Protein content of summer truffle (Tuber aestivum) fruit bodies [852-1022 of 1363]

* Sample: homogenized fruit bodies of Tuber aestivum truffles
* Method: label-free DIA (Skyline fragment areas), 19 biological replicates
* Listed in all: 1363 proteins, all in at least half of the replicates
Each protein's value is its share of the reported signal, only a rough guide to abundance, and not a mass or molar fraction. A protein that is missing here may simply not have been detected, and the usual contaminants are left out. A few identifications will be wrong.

NADP-dependent oxidoreductase domain-containing protein (GSTUAT00004212001): 120 ppm; TPR-like protein (C7212DRAFT_279980): 120 ppm; Presequence protease, mitochondrial (GSTUAT00002116001): 120 ppm; Uncharacterized protein (GSTUAT00006434001): 120 ppm; P-loop containing nucleoside triphosphate hydrolase protein (GSTUAT00008024001): 120 ppm; 40S ribosomal protein S16 (GSTUAT00008179001): 120 ppm; (Perigord truffle) hypothetical protein (GSTUM_00002177001): 120 ppm; DNA replication licensing factor MCM5 (GSTUAT00007462001): 110 ppm; CYTH domain-containing protein (C7212DRAFT_364509): 110 ppm; (Perigord truffle) hypothetical protein (GSTUM_00008390001): 110 ppm; uracil phosphoribosyltransferase (GSTUAT00000415001): 110 ppm; glutamate--tRNA ligase (GSTUAT00001724001): 110 ppm; Endonuclease/exonuclease/phosphatase domain-containing protein (GSTUAT00006524001): 110 ppm; Glutathione reductase (C7212DRAFT_198253): 110 ppm; (Perigord truffle) hypothetical protein (GSTUM_00004295001): 110 ppm; 5-oxoprolinase (C7212DRAFT_295898): 110 ppm; Cytochrome c (GSTUM_00001154001): 110 ppm; (Perigord truffle) hypothetical protein (GSTUM_00006538001): 110 ppm; mRNA stability protein (C7212DRAFT_159822): 110 ppm; Piwi-domain-containing protein (C7212DRAFT_296696): 110 ppm; Calreticulin-domain-containing protein (C7212DRAFT_298633): 110 ppm; glycine--tRNA ligase (C7212DRAFT_226773): 110 ppm.
(Perigord truffle) hypothetical protein (GSTUM_00004058001): 110 ppm; (Perigord truffle) hypothetical protein (GSTUM_00007542001): 110 ppm; FCP1 homology domain-containing protein (GSTUAT00000656001): 110 ppm; Branched-chain-amino-acid aminotransferase (GSTUM_00000969001): 110 ppm; Phosphoenolpyruvate carboxykinase (ATP) (GSTUM_00006989001): 110 ppm; 2,3-bisphosphoglycerate-independent phosphoglycerate mutase (GSTUM_00008020001): 110 ppm; (Perigord truffle) hypothetical protein (GSTUM_00004210001): 110 ppm; Proteasome alpha-type subunits domain-containing protein (GSTUAT00006820001): 110 ppm; (Perigord truffle) hypothetical protein (GSTUM_00000686001): 110 ppm; Small COPII coat GTPase SAR1 (C7212DRAFT_202566): 110 ppm; amidase (GSTUAT00008765001): 110 ppm; Phosphoglycerate mutase-like protein (GSTUAT00006984001): 110 ppm; inositol-3-phosphate synthase (C7212DRAFT_323626): 110 ppm; (Perigord truffle) hypothetical protein (GSTUM_00005021001): 110 ppm; Mitochondrial import inner membrane translocase subunit (GSTUM_00005187001): 110 ppm; (Perigord truffle) hypothetical protein (GSTUM_00004219001): 110 ppm; (Perigord truffle) hypothetical protein (GSTUM_00005537001): 110 ppm; Tubulin-specific chaperone A (C7212DRAFT_296588): 110 ppm; Phosphomannomutase (GSTUAT00000050001): 110 ppm; Glutathione hydrolase (GSTUM_00004188001): 110 ppm; (Perigord truffle) hypothetical protein (GSTUM_00004155001): 110 ppm; Transcription factor hoxa13 (C7212DRAFT_178860): 110 ppm.
peptidylprolyl isomerase (GSTUM_00000766001): 110 ppm; 2-oxoglutarate reductase (GSTUM_00008606001): 110 ppm; AAA+ ATPase domain-containing protein (C7212DRAFT_312681): 110 ppm; Uncharacterized protein (GSTUAT00001849001): 110 ppm; malate synthase (GSTUM_00012200001): 110 ppm; Ubiquitin carboxyl-terminal hydrolase (C7212DRAFT_338994): 100 ppm; Obg-like ATPase 1 (GSTUM_00011432001): 100 ppm; acetylornithine transaminase (C7212DRAFT_337565): 100 ppm; Triosephosphate isomerase (C7212DRAFT_333101): 100 ppm; (Perigord truffle) hypothetical protein (GSTUM_00010781001): 100 ppm; Uncharacterized protein (C7212DRAFT_167557): 100 ppm; Galactose mutarotase-like protein (C7212DRAFT_356459): 100 ppm; Carbohydrate Esterase Family 4 protein (C7212DRAFT_280472): 100 ppm; AMP-dependent synthetase/ligase domain-containing protein (GSTUAT00006400001): 100 ppm; alpha-glucosidase (GSTUM_00010862001): 100 ppm; V-type proton ATPase subunit G (C7212DRAFT_304044): 100 ppm; (Perigord truffle) hypothetical protein (GSTUM_00006317001): 100 ppm; beta-glucosidase (GSTUAT00000323001): 100 ppm; NAD-specific glutamate dehydrogenase (C7212DRAFT_174162): 100 ppm; Endoplasmic reticulum transmembrane protein (C7212DRAFT_305739): 100 ppm; Proteasome subunit alpha type (C7212DRAFT_306188): 100 ppm; protein disulfide-isomerase (C7212DRAFT_328329): 100 ppm.
Mitochondrial import inner membrane translocase subunit (C7212DRAFT_323615): 100 ppm; Carboxypeptidase (GSTUAT00000561001): 100 ppm; 6-phosphogluconolactonase (GSTUM_00012117001): 100 ppm; (Perigord truffle) hypothetical protein (GSTUM_00009757001): 100 ppm; Eukaryotic translation initiation factor 3 subunit K (GSTUAT00006233001): 100 ppm; 2-oxoglutarate reductase (GSTUAT00001032001): 100 ppm; CID domain-containing protein (GSTUAT00005925001): 100 ppm; Actin binding protein (GSTUAT00005417001): 100 ppm; GroES-like protein (C7212DRAFT_300039): 100 ppm; Actin cortical patch SUR7/pH-response regulator pali (C7212DRAFT_328906): 100 ppm; glucan 1,3-beta-glucosidase (C7212DRAFT_314031): 100 ppm; Uncharacterized protein (GSTUAT00002925001): 100 ppm; Serine/threonine-protein phosphatase (C7212DRAFT_362269): 100 ppm; SWIRM-domain-containing protein (GSTUAT00006797001): 99 ppm; AhpC-TSA-domain-containing protein (C7212DRAFT_275142): 99 ppm; methionine--tRNA ligase (GSTUM_00008601001): 98 ppm; uracil phosphoribosyltransferase (C7212DRAFT_291554): 98 ppm; RRM domain-containing protein (GSTUAT00001125001): 98 ppm; Transcriptional repressor Tup1 N-terminal domain-containing protein (GSTUAT00003947001): 98 ppm; glycine--tRNA ligase (GSTUM_00003052001): 98 ppm; J domain-containing protein (GSTUAT00000399001): 98 ppm; (Perigord truffle) hypothetical protein (GSTUM_00009853001): 98 ppm.
Coatomer subunit beta (GSTUAT00006837001): 98 ppm; factor independent urate hydroxylase (GSTUAT00004170001): 98 ppm; Uncharacterized protein (GSTUAT00002241001): 98 ppm; (Perigord truffle) hypothetical protein (GSTUM_00012218001): 97 ppm; Eukaryotic translation initiation factor 3 subunit J (HCR1): 97 ppm; Acyl-CoA dehydrogenase NM domain-like protein (GSTUAT00004983001): 96 ppm; AA9 family lytic polysaccharide monooxygenase (C7212DRAFT_274524): 96 ppm; Peptide hydrolase (C7212DRAFT_180040): 96 ppm; Carnitine O-acetyltransferase, mitochondrial (GSTUM_00005870001): 95 ppm; Aldehyde dehydrogenase (C7212DRAFT_178106): 95 ppm; Pre-mRNA-splicing factor RSE1 (GSTUAT00007620001): 95 ppm; Agmatinase (GSTUAT00007329001): 95 ppm; (Perigord truffle) hypothetical protein (GSTUM_00008920001): 95 ppm; ArsA/GET3 Anion-transporting ATPase-like domain-containing protein (GSTUAT00000613001): 95 ppm; (Perigord truffle) hypothetical protein (GSTUM_00010629001): 94 ppm; (Perigord truffle) hypothetical protein (GSTUM_00005989001): 94 ppm; Translationally-controlled tumor protein homolog (C7212DRAFT_349615): 94 ppm; Branched-chain-amino-acid aminotransferase (GSTUAT00002411001): 94 ppm; AMP deaminase (GSTUM_00010538001): 94 ppm; ATP-grasp domain-containing protein (GSTUAT00005091001): 94 ppm; Rhodanese-like protein (C7212DRAFT_333700): 93 ppm; Probable quinone oxidoreductase (C7212DRAFT_313832): 93 ppm.
Carboxypeptidase (GSTUM_00004304001): 93 ppm; Thioredoxin domain-containing protein (GSTUAT00002443001): 93 ppm; Acetyl-coenzyme A synthetase (GSTUAT00006359001): 93 ppm; Proteasome subunit beta (GSTUAT00008237001): 93 ppm; Amine oxidase (GSTUM_00008554001): 93 ppm; Aminopeptidase (C7212DRAFT_358712): 92 ppm; Protein transport protein SEC31 (GSTUM_00008590001): 92 ppm; Fructose-bisphosphate aldolase (C7212DRAFT_333098): 92 ppm; Clavaminate synthase-like protein (C7212DRAFT_168609): 92 ppm; Heat shock protein 78 (GSTUAT00009324001): 92 ppm; Probable 26S proteasome regulatory subunit p27 (GSTUAT00000769001): 92 ppm; ATP synthase subunit 5, mitochondrial (C7212DRAFT_301209): 92 ppm; (Perigord truffle) hypothetical protein (GSTUM_00001597001): 92 ppm; PWI domain-containing protein (GSTUAT00005110001): 91 ppm; Reticulon-like protein (C7212DRAFT_209511): 91 ppm; Benzoquinone reductase (C7212DRAFT_304669): 91 ppm; p53-like transcription factor (C7212DRAFT_232632): 91 ppm; acetyl-CoA C-acetyltransferase (GSTUAT00009094001): 90 ppm; Actin-like ATPase domain-containing protein (GSTUAT00006988001): 90 ppm; Meiotic expression up-regulated protein 6 PH domain-containing protein (C7212DRAFT_188431): 90 ppm; (Perigord truffle) hypothetical protein (GSTUM_00006237001): 89 ppm; PCI domain-containing protein (GSTUAT00008677001): 89 ppm.
Uncharacterized protein (C7212DRAFT_320648): 89 ppm; Uncharacterized protein (GSTUAT00007585001): 89 ppm; DNA replication licensing factor MCM6 (GSTUAT00000018001): 89 ppm; calcium/calmodulin-dependent protein kinase (C7212DRAFT_304733): 88 ppm; (Perigord truffle) hypothetical protein (GSTUM_00010416001): 88 ppm; (Perigord truffle) hypothetical protein (GSTUM_00007651001): 88 ppm; 4-aminobutyrate aminotransferase (GSTUAT00003672001): 88 ppm; Importin N-terminal domain-containing protein (GSTUAT00004180001): 88 ppm; 6,7-dimethyl-8-ribityllumazine synthase (C7212DRAFT_342624): 87 ppm; Ubiquitin carboxyl-terminal hydrolase (GSTUM_00002995001): 87 ppm; Di-copper centre-containing protein (C7212DRAFT_274667): 87 ppm; Aminotransferase class I/classII large domain-containing protein (GSTUAT00002727001): 87 ppm; EEF1-gamma domain-containing protein (C7212DRAFT_276193): 87 ppm; Succinate--CoA ligase [ADP-forming] subunit beta, mitochondrial (GSTUAT00004135001): 87 ppm; E3 ubiquitin-protein ligase listerin (C7212DRAFT_358891): 87 ppm; Glucosamine 6-phosphate N-acetyltransferase (GSTUAT00006453001): 87 ppm; 40S ribosomal protein S22 (GSTUAT00002232001): 86 ppm; ATP-dependent RNA helicase DED1 (C7212DRAFT_229080): 86 ppm; Uncharacterized protein (GSTUAT00009081001): 86 ppm; Alpha-aminoadipate reductase (GSTUAT00006314001): 86 ppm; D-lactate dehydratase (C7212DRAFT_354929): 86 ppm; V-type proton ATPase subunit a (GSTUAT00001759001): 86 ppm.
Nucleoporin Nup133/Nup155-like N-terminal domain-containing protein (GSTUAT00007613001): 86 ppm; (Perigord truffle) hypothetical protein (GSTUM_00002887001): 85 ppm; Probable dipeptidyl-aminopeptidase B (DAPB): 85 ppm; acetyl-CoA C-acyltransferase (GSTUM_00011577001): 85 ppm; Ribosomal protein L24 (C7212DRAFT_305318): 85 ppm; Acetyltransferase component of pyruvate dehydrogenase complex (C7212DRAFT_353573): 84 ppm; NADH dehydrogenase [ubiquinone] flavoprotein 1, mitochondrial (GSTUAT00000563001): 84 ppm; Ribosomal protein L15 (GSTUAT00008823001): 84 ppm; Uroporphyrinogen decarboxylase (GSTUAT00005736001): 84 ppm; J domain-containing protein (GSTUAT00004156001): 84 ppm; (Perigord truffle) hypothetical protein (GSTUM_00003850001): 83 ppm; L-serine ammonia-lyase (GSTUAT00002108001): 83 ppm; Probable Xaa-Pro aminopeptidase GSTUM_00008071001 (GSTUM_00008071001): 83 ppm; Dolichyl-phosphate-mannose--protein mannosyltransferase (GSTUM_00002470001): 83 ppm; Mid2 domain-containing protein (C7212DRAFT_289309): 82 ppm; (Perigord truffle) hypothetical protein (GSTUM_00003332001): 82 ppm; Diphosphomevalonate decarboxylase (GSTUAT00004959001): 82 ppm.